Very long chain fatty acid elongase 2 (Elovl2), Mus musculus

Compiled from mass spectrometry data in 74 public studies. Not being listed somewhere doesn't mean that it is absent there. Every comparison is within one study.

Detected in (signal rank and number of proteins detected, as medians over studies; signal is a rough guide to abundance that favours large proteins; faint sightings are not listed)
* liver; #1700 of 5200 (62 studies, middle half 1300 to 2500)
* hepatocytes; #2500 of 5300 (4 studies, 1800 to 3800)
* liver-recruited macrophages; #2700 of 4600 (1 study)
* kidney; #4300 of 11000 (1 study)
* brain; #4700 of 11000 (1 study)
* cortical neurons; #4000 of 6000 (1 study)
* astrocytes; #4300 of 6200 (1 study)
* testis; #5800 of 8400 (3 studies, 2500 to 6700)

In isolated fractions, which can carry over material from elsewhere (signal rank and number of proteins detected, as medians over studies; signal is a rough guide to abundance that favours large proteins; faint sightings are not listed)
* liver, membranes; #890 of 3500 (1 study)
* liver, post-nuclear supernatant; #990 of 3800 (1 study)
* liver, cytoplasm; #1800 of 6600 (1 study)

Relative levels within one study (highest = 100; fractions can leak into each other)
* liver 100, kidney 18, brain 16

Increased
* Coasy ASO vs control ASO, both on CDAHFD [liver of mice]: 1.6x (n=6)
* high-fat diet vs normal chow diet [liver of adult male C57BL/6J mice]: 2.1x (n=2)

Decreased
* Apc/Smad4 intestinal cancer cachexia vs wild-type littermates, females [liver of C57BL/6N-background mice]: 1.4x (n=2)
* SEKI melanoma xenograft cachexia vs tumour-free controls, females [liver of BALB/c nude mice]: 1.6x (n=2)
* 4 weeks vs 1 week of age [liver of C57BL/6J mice]: 1.6x (n=10)
* hepatocyte Tsc1 knockout with RagA GTP vs wild type [livers of adult female mice after 24 h fasting]: 1.6x (n=4)
* liver-specific Lonp1 knockout vs wild type [liver of mice]: 3.1x (n=3)
* cold (5 °C) vs thermoneutral (30 °C), 3 weeks [liver of male C57BL/6J mice]: 1.6x (n=8)
* C26 tumour-bearing cachexia vs PBS control, both vehicle-treated [liver of adult male CD2F1 mice]: 1.8x (n=4)

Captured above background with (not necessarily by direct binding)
* APEX2-CDK3 proximity labeling vs control AAV [biotin-phenol proximity-labeled streptavidin pull-downs from AAV-infected primary mouse cortical neurons]: quantified only in APEX2-CDK3 (n=3)

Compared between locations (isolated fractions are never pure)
* lobule layer 8 vs lobule layer 1 [hepatocytes sorted by CD73 and E-cadherin from mouse liver]: 2.6x higher (n=5)
* liver vs brain [Mus musculus]: 14x higher (n=2)
* liver vs brain [Mus musculus]: 6.3x higher (n=2)
* lung vs liver [Mus musculus membranes]: quantified only in Liver untreated (n=3)